== Receptor activity-modifying protein 1 (Ramp1) in Mus musculus [Q9WTJ5] ==

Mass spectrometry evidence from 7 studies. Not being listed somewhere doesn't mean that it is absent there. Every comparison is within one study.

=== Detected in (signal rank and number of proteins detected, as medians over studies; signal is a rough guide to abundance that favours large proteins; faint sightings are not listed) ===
• hematopoietic progenitor cells [#3600 of 6600 (1 study)]
• liver-recruited macrophages [#3200 of 4600 (1 study)]
• spinal cord macrophages [#5600 of 8400 (1 study)]

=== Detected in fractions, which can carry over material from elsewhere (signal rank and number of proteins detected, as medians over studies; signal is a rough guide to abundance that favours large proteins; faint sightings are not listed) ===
• bone marrow, membranes [#2500 of 8900 (1 study)]

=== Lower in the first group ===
• Compound 27 Elovl1 inhibitor (7 days) vs vehicle, in membrane fraction of bone marrow cells from INR leukemic mice co-cultured with bone marrow endothelial cells: 2.1× (n=3)
• CD3/CD28 stimulation for 48 h vs not stimulated, Foxk1 knockout, in CD8+ T cells from wild-type mice: quantified only in KO unstimulated (n=4)
• day 4 neutrophils vs day 0 progenitors, control cells, in neutrophils differentiated from mouse Hoxb8 cells for 4 days vs mouse Hoxb8 cell-derived progenitors, before differentiation: 3.9× (n=3)

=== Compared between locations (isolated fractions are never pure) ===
• dorsal spinal cord vs dorsal root ganglia, in Mus musculus: quantified only in Spinal cord (n=6)